== Fecal metabolites of Swiss Webster mice mono-colonized with Clostridium sporogenes versus germ-free ==

Germ-free male Swiss Webster mice were colonized with Clostridium sporogenes, and after four weeks their feces were compared with those of germ-free mice from the same cohort. C. sporogenes ferments amino acids through Stickland reactions, reducing proline, leucine and aromatic amino acids to characteristic products, and makes indolepropionic acid from tryptophan.

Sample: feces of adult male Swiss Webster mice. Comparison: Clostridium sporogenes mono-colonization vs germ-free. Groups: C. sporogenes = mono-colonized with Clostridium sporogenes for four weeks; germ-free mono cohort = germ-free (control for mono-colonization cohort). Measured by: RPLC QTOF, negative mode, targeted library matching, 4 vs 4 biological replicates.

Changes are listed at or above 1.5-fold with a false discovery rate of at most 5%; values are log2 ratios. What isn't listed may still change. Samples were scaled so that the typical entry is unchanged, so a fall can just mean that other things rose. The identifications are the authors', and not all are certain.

Of 104 compounds tested, 26 were higher and 20 lower in “C. sporogenes” than in “germ-free mono cohort”.

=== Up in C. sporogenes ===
5-Aminopentanoic acid or Betaine: +9.7, 4/4 agree; Indolepropionic acid: +9.5, 4/4 agree; Cinnamoylglycine: +6.5, 4/4 agree; 2-Hydroxy-3-methylpentanoic acid or 2-Hydroxy-4-methylpentanoic acid: +6.5, 4/4 agree; Hydroxyphenyllactic acid: +5.9, 4/4 agree; Indolelactic acid: +5.3, 4/4 agree; N-Acetylglucosamine: +4.6, 4/4 agree; N-Acetylaspartic acid: +4.5, 4/4 agree; 3-Phenyllactic acid: +3.5, 3/3 agree; N-Acetylglutamic acid: +3.4, 4/4 agree; Hippuric acid: +3.2, 4/4 agree; Aminomalonic acid: +2.9, 4/4 agree; 4-Methylvaleric acid: +2.8, 4/4 agree; 2-Oxoglutaric acid: +2.5, 4/4 agree; Adenine: +2.4, 4/4 agree.
Thymine: +1.8, 4/4 agree; 5-Sulfosalicylic acid: +1.3, 4/4 agree; 8-Hydroxyquinoline or Indole-3-carboxaldehyde: +1.3, 4/4 agree; Pantothenic acid: +1.3, 4/4 agree; 2-Hydroxybutyric acid or 3-Hydroxybutyric acid or 3-Hydroxyisobutyric acid: +1.2, 4/4 agree; Taurocholic acid: +1.1, 4/4 agree; Taurochenodeoxycholic acid: +1.0, 4/4 agree; Malonic acid: +1.0, 4/4 agree; 4-Aminobutyric acid: +0.9, 4/4 agree; Tauroursodeoxycholic acid: +0.8, 4/4 agree; Glutamic acid: +0.6, 4/4 agree.

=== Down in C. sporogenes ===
Guanosine: -5.0, 4/4 agree; Retinoic acid: -4.0, 4/4 agree; Thymidine: -3.9, 4/4 agree; Uridine: -3.9, 4/4 agree; Proline: -3.9, 4/4 agree; 4-Hydroxyproline or 5-Aminolevulinic acid: -3.3, 4/4 agree; Allothreonine or Homoserine: -2.8, 4/4 agree; Homovanillic acid sulfate: -2.6, 4/4 agree; Xanthine: -2.2, 4/4 agree; Inosine: -1.9, 4/4 agree; Leucine or Norleucine: -1.7, 4/4 agree.
Arginine: -1.4, 4/4 agree; Tryptophan: -1.2, 4/4 agree; Phthalic acid: -1.1, 4/4 agree; Galactitol or Mannitol: -1.0, 4/4 agree; Glucuronic acid: -0.8, 4/4 agree; Pentadecanoic acid: -0.8, 4/4 agree; Serine: -0.8, 4/4 agree; Ferulic acid: -0.7, 4/4 agree.

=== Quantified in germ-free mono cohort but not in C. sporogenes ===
Phenylalanine: 4/4 replicates.

Indolepropionic acid and the signal assigned to 5-aminopentanoic acid or betaine rise several hundredfold; 5-aminopentanoic acid is the product of proline reduction, and proline itself falls. Reduced aromatic and branched-chain products such as phenyllactic, indolelactic, hydroxyphenyllactic and hydroxy-methylpentanoic acids also increase, matching this organism's reductive amino acid metabolism.